LRG1 – Leucine rich alpha-2-glycoprotein 1 in Macaca mulatta

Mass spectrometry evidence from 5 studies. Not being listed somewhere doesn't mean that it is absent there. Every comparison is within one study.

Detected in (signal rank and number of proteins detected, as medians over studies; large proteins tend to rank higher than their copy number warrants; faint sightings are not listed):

- cerebrospinal fluid: #200 of 750 (1 study)
- seminal plasma: #510 of 1600 (1 study)
- skin of back: #1600 of 5300 (1 study)
- aortic arch: #1600 of 4800 (1 study)
- carotid artery: #1500 of 4500 (1 study)
- femoral vein: #1400 of 3300 (1 study)
- femoral artery: #1600 of 3500 (1 study)
- lung: #2300 of 6200 (1 study)
- thyroid gland: #2500 of 5000 (1 study)
- facial skin: #2100 of 3400 (1 study)
- heart: #2200 of 3300 (1 study)
- fallopian tube: #3000 of 6400 (1 study)
- ovary: #2600 of 4400 (1 study)
- uterus: #2900 of 4800 (1 study)
- kidney: #3400 of 5900 (1 study)
- adrenal gland: #4300 of 7100 (1 study)
- stomach: #4100 of 6600 (1 study)

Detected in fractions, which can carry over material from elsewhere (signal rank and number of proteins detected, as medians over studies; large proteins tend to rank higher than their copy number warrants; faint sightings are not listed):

- amniotic fluid, depleted of abundant proteins: #160 of 1300 (1 study)
- blood plasma, depleted of abundant proteins: #85 of 300 (1 study)

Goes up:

- elderly (23-27 years) vs juvenile (3 years) [ovary of female rhesus macaques]: 3.9× (n=4)